## Mus musculus Pitpnm2 (Membrane-associated phosphatidylinositol transfer protein 2)

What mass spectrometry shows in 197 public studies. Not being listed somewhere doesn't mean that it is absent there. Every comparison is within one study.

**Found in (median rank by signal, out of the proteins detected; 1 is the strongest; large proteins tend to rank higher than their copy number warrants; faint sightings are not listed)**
- dentate gyrus granule cell layer; rank 550 of 3700 (1 study)
- midbrain; rank 970 of 5100 (1 study)
- dentate gyrus; rank 950 of 3800 (2 studies, 830 to 1100)
- prefrontal cortex; rank 1200 of 5600 (4 studies, 410 to 1900)
- striatum; rank 1200 of 5400 (8 studies, middle half 910 to 2300)
- forebrain excitatory neurons; rank 1200 of 4700 (1 study)
- dorsal root ganglion; rank 1600 of 7900 (3 studies, 1500 to 2600)
- cerebral cortex; rank 1400 of 5000 (13 studies, middle half 850 to 1800)
- corpus callosum; rank 1500 of 5100 (2 studies, 1000 to 1900)
- MIN6 cells; rank 1900 of 8300 (1 study)
- glomeruli; rank 2100 of 9700 (1 study)
- cortex; rank 1400 of 4200 (1 study)
- glomerular endothelial cells; rank 1400 of 4000 (1 study)
- brain; rank 1700 of 5200 (40 studies, middle half 1200 to 2200)
- cultured hippocampal neurons; rank 1600 of 4400 (1 study)
- thalamus; rank 2300 of 8800 (1 study)
- hippocampus; rank 1600 of 4400 (37 studies, middle half 1200 to 1900)
- nucleus accumbens; rank 1600 of 3600 (2 studies, 1100 to 2100)
- medial prefrontal cortex; rank 1300 of 2400 (1 study)
- olfactory bulb; rank 2000 of 5200 (2 studies, 1300 to 2700)
- frontal cortex; rank 2000 of 5400 (2 studies, 1800 to 2300)
- forebrain; rank 2500 of 7600 (1 study)
- hippocampal CA pyramidal cell layer; rank 1800 of 3800 (1 study)
- liver endothelial cells; rank 1800 of 4100 (1 study)
- right ventricle; rank 2100 of 5100 (1 study)
- mast cells; rank 2400 of 6600 (1 study)
- hippocampal neurons; rank 2600 of 7300 (2 studies, 2400 to 2800)
- cortical neurons; rank 2300 of 5500 (6 studies, 1600 to 3400)
- stomach; rank 3000 of 7700 (1 study)
- lung tumor; rank 2400 of 5000 (2 studies, 1800 to 3000)
- left ventricle; rank 2400 of 4900 (1 study)
- left atrium; rank 2600 of 5500 (1 study)
- kidney glomerulus; rank 3300 of 8800 (1 study)
- mixed forebrain culture; rank 2100 of 3300 (1 study)
- primary neurons; rank 3600 of 9200 (1 study)
- liver sinusoidal endothelial cells; rank 3000 of 6500 (1 study)
- cortico-hippocampal neurons; rank 2300 of 3800 (1 study)
- retina; rank 3100 of 6700 (4 studies, 2300 to 4300)
- lung; rank 3100 of 6300 (14 studies, middle half 2700 to 3700)
- podocytes; rank 3400 of 7400 (1 study)
- right atrium; rank 2900 of 5500 (1 study)
- hippocampal graft (Homo sapiens with Mus musculus); rank 3500 of 7600 (1 study)
- small intestine; rank 3400 of 6900 (1 study)
- nucleus pulposus; rank 2700 of 4300 (1 study)
- cortical neurons (Mus musculus with West Nile virus); rank 3000 of 4800 (1 study)
- neural retina; rank 3400 of 6200 (2 studies, 3200 to 3600)
- pancreatic islets; rank 4100 of 8400 (3 studies, 3200 to 4700)
- hypothalamus; rank 3700 of 6700 (4 studies, 1900 to 4200)
- glomerulus; rank 3600 of 6200 (2 studies, 2700 to 4500)
- cerebellum; rank 3700 of 6700 (4 studies, 3000 to 4300)
- naive CD4+ T cells; rank 3100 of 4500 (1 study)
- posterior presomitic mesoderm; rank 4000 of 7400 (1 study)
- kidney; rank 4200 of 8200 (2 studies, 3100 to 5300)
- heart left ventricle; rank 3100 of 4600 (2 studies, 2800 to 3400)
- astrocytes; rank 4000 of 6800 (2 studies, 3500 to 4400)
- thoracic aorta; rank 4300 of 7900 (1 study)
- sciatic nerve; rank 4100 of 7000 (3 studies, 3400 to 4300)
- thymus; rank 4400 of 8000 (1 study)
- T cells; rank 3900 of 6100 (1 study)
- cardiac outflow tract; rank 4100 of 6200 (1 study)
- liver; rank 4600 of 7400 (7 studies, 2700 to 5200)
- anterior presomitic mesoderm; rank 4700 of 7500 (1 study)
- subcutaneous adipose tissue; rank 5100 of 8700 (1 study)
- brain endothelial cells; rank 4800 of 7200 (1 study)
- visceral adipose tissue; rank 5400 of 8700 (1 study)
- brown adipose tissue; rank 5200 of 7900 (1 study)
- somites; rank 5000 of 7500 (1 study)
- testis; rank 5200 of 7800 (2 studies, 4700 to 5700)

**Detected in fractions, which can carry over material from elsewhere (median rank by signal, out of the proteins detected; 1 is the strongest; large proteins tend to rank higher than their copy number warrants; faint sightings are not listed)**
- cerebral cortex, synaptoneurosomes; rank 830 of 8600 (1 study)
- brain, membranes; rank 690 of 4300 (2 studies, 610 to 770)
- brain, extracellular vesicles; rank 710 of 3700 (1 study)
- cerebral cortex, synaptosomes; rank 1200 of 6400 (2 studies, 1000 to 1500)
- hippocampus, synaptosomes; rank 1500 of 6400 (2 studies, 1100 to 1800)
- cerebral cortex, cytosol; rank 1700 of 8200 (1 study)
- hippocampus, cytosol; rank 1900 of 7800 (1 study)

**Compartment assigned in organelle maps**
- endoplasmic reticulum (UniProt gives endomembrane system and cytoplasm); cortical neurons

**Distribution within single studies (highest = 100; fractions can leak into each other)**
- glomerular endothelial cells 100, podocytes 14
- brain 100, liver 39, kidney 29
- cerebral cortex 100, hippocampus 78, cerebellum 30
- brain 100, liver 30, kidney 24
- brain 100, lung 52, spleen 26, subcutaneous white adipose tissue 26, down to stomach 22
- dorsal root ganglion 100, dorsal spinal cord 29, sciatic nerve 24, paw skin 9
- frontal cortex 100, olfactory bulb 82, hippocampus 78, striatum 59, down to cerebellum 28

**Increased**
- 4 weeks vs 1 week of age, in brain of C57BL/6J mice: 1.7-fold (n=9)
- 32 °C vs 37 °C, both in 350 mOsm/l medium, in quiescent primary lung fibroblasts from mice, grown to confluence in culture: 1.9-fold (n=2)
- IgE and IL-4 vs untreated, in cultured primary mouse mast cells: 1.5-fold (n=4)
- P0 vs E17, in neocortex lysate of CD-1 mice: 1.7-fold (n=3)

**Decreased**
- activated vs naive, in primary B cells from mouse lymph nodes: 2.8-fold (n=3)
- LPS and IL-4 (24 h) vs naive, in CD19+ B cells sorted from lymph nodes of adult C57BL/6 mice: 1.7-fold (n=3)
- anti-CD40 (40 h) vs naive, in B cells purified from lymph nodes of adult C57BL/6 mice: 2.6-fold (n=3)
- anti-IgM (40 h) vs naive, in B cells purified from lymph nodes of adult C57BL/6 mice: 3.8-fold (n=3)
- anti-IgM + anti-CD40 (40 h) vs naive, in B cells purified from lymph nodes of adult C57BL/6 mice: quantified only in naive (n=3)
- anti-IgM + anti-CD40 + IL-4 (40 h) vs naive, in B cells purified from lymph nodes of adult C57BL/6 mice: 2.2-fold (n=3)
- anti-IgM + IL-4 (40 h) vs naive, in B cells purified from lymph nodes of adult C57BL/6 mice: 1.7-fold (n=3)
- medium from Atg7 knockout adipocytes vs medium from wild type adipocytes, both on high-fat diet, in medium conditioned for 24 h by gonadal white adipose tissue adipocytes from high-fat-diet-fed mice: 4.9-fold (n=4)
- R6/2 vs non-carrier, both with astrocyte-targeted ZFP, in striatum of mice: quantified only in Astrocyte ZFP wild-type striatum (n=3)

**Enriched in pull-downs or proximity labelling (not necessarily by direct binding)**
- Advillin-Cre TurboID vs Cre-negative control, both given biotin water, in streptavidin pull-downs from L3-L5 dorsal root ganglia of adult mice fed biotin water: 7.1-fold (n=8)
- VCAM1 co-IP vs control IgG co-IP, in anti-VCAM1 and control IgG co-immunoprecipitations from hippocampal synaptosomes of mice: 2-fold (n=4)

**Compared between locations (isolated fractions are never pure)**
- isolated brain endothelial cells vs full brain tissue, in Mus musculus: 4.5-fold lower (n=4)
- cerebellum vs frontal cortex, in Mus musculus: 3.6-fold lower (n=8)
- dentate gyrus granule cells vs CA pyramidal cells, in Mus musculus: 4.8-fold higher (n=2)
- dorsal spinal cord vs dorsal root ganglia, in Mus musculus: 3.4-fold lower (n=6)
- kidney vs brain, in Mus musculus: 3.5-fold lower (n=2)
- kidney vs brain, in Mus musculus: 4.3-fold lower (n=2)
- liver vs brain, in Mus musculus: 2.6-fold lower (n=2)
- liver vs brain, in Mus musculus: 3.4-fold lower (n=2)
- lung vs liver, ZT7, in Mus musculus nuclear extract: 3.3-fold higher (n=3)
- lung vs liver, ZT10, in Mus musculus nuclear extract: 3.7-fold higher (n=3)
- mesangial cells vs endothelial cells, in Mus musculus: quantified only in endothelial (n=5)
- podocytes vs endothelial cells, in Mus musculus: 7.4-fold lower (n=5)

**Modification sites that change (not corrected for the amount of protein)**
- S1263 phosphorylation (Q6ZPQ6): insulin (100 nM, 10 min) vs no insulin, in dexamethasone-treated cells, in mouse 3T3-L1 adipocytes differentiated in culture: 2-fold lower (n=4)
- S1263 phosphorylation (Q6ZPQ6): chronic insulin vs untreated, both insulin-stimulated, in mouse 3T3-L1 adipocytes differentiated in culture: 3.8-fold lower (n=4)
- S1263 phosphorylation (Q6ZPQ6): compound 258 (2 h) vs vehicle (2 h), in muscle bundles of mice: 1.9-fold higher (n=5)
- S129 phosphorylation (Q6ZPQ6): pilocarpine-induced status epilepticus vs mock treatment, both 24 h after, diazepam given to both, in hippocampus of adult male C57BL/6N mice: 1.4-fold higher (n=4)
- S287 phosphorylation (Q6ZPQ6): pilocarpine-induced status epilepticus vs mock treatment, both 4 h after, diazepam given to both, in hippocampus of adult male C57BL/6N mice: 1.3-fold higher (n=4)
- S321 phosphorylation (Q6ZPQ6): long-acting glucagon analogue vs vehicle, chow diet, in liver of mice: 2.1-fold lower (n=4)
- S334 and/or S338 phosphorylation (Q6ZPQ6): 32 °C vs 37 °C, both in 350 mOsm/l medium, in quiescent primary lung fibroblasts from mice, grown to confluence in culture: 2.2-fold higher (n=2)
- S630 phosphorylation (Q6ZPQ6): chronic insulin vs untreated, both insulin-stimulated, in mouse 3T3-L1 adipocytes differentiated in culture: 2.2-fold lower (n=4)
- S630 phosphorylation (Q6ZPQ6): dexamethasone vs untreated, both insulin-stimulated, in mouse 3T3-L1 adipocytes differentiated in culture: 1.6-fold lower (n=4)
- S630 phosphorylation (Q6ZPQ6): TNF vs untreated, both insulin-stimulated, in mouse 3T3-L1 adipocytes differentiated in culture: 1.9-fold lower (n=4)
- S630 phosphorylation (Q6ZPQ6): dexamethasone vs untreated, both unstimulated, in mouse 3T3-L1 adipocytes differentiated in culture: 1.9-fold lower (n=4)
- S630 phosphorylation (Q6ZPQ6): TNF vs untreated, both unstimulated, in mouse 3T3-L1 adipocytes differentiated in culture: 2.4-fold lower (n=4)
- S630 phosphorylation (Q6ZPQ6): high KCl (56 mM, 5 min) vs low KCl (5.6 mM, 5 min), in cultured hippocampal neurons from mouse embryos (DIV21): 1.7-fold lower (n=4)
- S630 phosphorylation (Q6ZPQ6): long-acting glucagon analogue vs vehicle, chow diet, in liver of mice: 1.8-fold lower (n=4)
- S688 phosphorylation (Q6ZPQ6): chronic insulin vs untreated, both insulin-stimulated, in mouse 3T3-L1 adipocytes differentiated in culture: 1.9-fold lower (n=4)
- S688 phosphorylation (Q6ZPQ6): dexamethasone vs untreated, both insulin-stimulated, in mouse 3T3-L1 adipocytes differentiated in culture: 2.9-fold lower (n=4)
- S688 phosphorylation (Q6ZPQ6): TNF vs untreated, both insulin-stimulated, in mouse 3T3-L1 adipocytes differentiated in culture: 1.9-fold lower (n=4)
- S688 phosphorylation (Q6ZPQ6): dexamethasone vs untreated, both unstimulated, in mouse 3T3-L1 adipocytes differentiated in culture: 2.8-fold lower (n=4)
- S688 phosphorylation (Q6ZPQ6): TNF vs untreated, both unstimulated, in mouse 3T3-L1 adipocytes differentiated in culture: 2.5-fold lower (n=4)
- S880 phosphorylation (Q6ZPQ6): chronic insulin vs untreated, both insulin-stimulated, in mouse 3T3-L1 adipocytes differentiated in culture: 3.2-fold lower (n=4)
- S880 phosphorylation (Q6ZPQ6): dexamethasone vs untreated, both insulin-stimulated, in mouse 3T3-L1 adipocytes differentiated in culture: 4-fold lower (n=4)
- S880 phosphorylation (Q6ZPQ6): TNF vs untreated, both insulin-stimulated, in mouse 3T3-L1 adipocytes differentiated in culture: 1.7-fold lower (n=4)
- S880 phosphorylation (Q6ZPQ6): dexamethasone vs untreated, both unstimulated, in mouse 3T3-L1 adipocytes differentiated in culture: 2.9-fold lower (n=4)
- T282 phosphorylation (Q6ZPQ6): pilocarpine-induced status epilepticus vs mock treatment, both 4 h after, diazepam given to both, in hippocampus of adult male C57BL/6N mice: 1.3-fold higher (n=4)
- Y350 and/or T352 phosphorylation (Q6ZPQ6): dexamethasone vs untreated, both insulin-stimulated, in mouse 3T3-L1 adipocytes differentiated in culture: 3.7-fold lower (n=4)